# Chlamydomonas reinhardtii CHLRE_03g156050v5 (Ribosome-recycling factor, chloroplastic)

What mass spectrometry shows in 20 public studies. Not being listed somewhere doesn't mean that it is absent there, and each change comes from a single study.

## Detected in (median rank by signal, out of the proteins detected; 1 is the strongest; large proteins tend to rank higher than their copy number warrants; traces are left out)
• cultured cells; #710 of 2600 (17 studies, middle half 530 to 830)

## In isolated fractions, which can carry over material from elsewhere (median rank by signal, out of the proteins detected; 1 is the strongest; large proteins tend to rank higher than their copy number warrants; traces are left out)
• cultured cells, thylakoids; #620 of 2200 (1 study)

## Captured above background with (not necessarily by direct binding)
• anti-HA pull-downs from Chlamydomonas reinhardtii cells; HA-tagged uL5 pull-down (chloramphenicol) vs untagged control pull-down: 10× (n=3)
• anti-HA pull-downs from Chlamydomonas reinhardtii cells; HA-tagged uS3 pull-down (chloramphenicol) vs wild-type untagged control pull-down: 46× (n=3)
• anti-HA pull-downs of plastid ribosomes (uL5c-HA) from Chlamydomonas reinhardtii CC-1690 cells vs anti-HA pull-downs from Chlamydomonas reinhardtii CC-1690 cells without HA-tagged protein; uL5c-HA pull-down vs untagged control, both at 25 °C: 10× (n=3)
• anti-HA pull-downs of plastid ribosomes (uL5c-HA) from Chlamydomonas reinhardtii CC-1690 cells vs anti-HA pull-downs from Chlamydomonas reinhardtii CC-1690 cells without HA-tagged protein; uL5c-HA pull-down vs untagged control, both after 15 min at 40 °C: 5.2× (n=3)
• anti-HA pull-downs of plastid ribosomes (uL5c-HA) from Chlamydomonas reinhardtii CC-1690 cells vs anti-HA pull-downs from Chlamydomonas reinhardtii CC-1690 cells without HA-tagged protein; uL5c-HA pull-down vs untagged control, both after 180 min at 40 °C: 26× (n=3)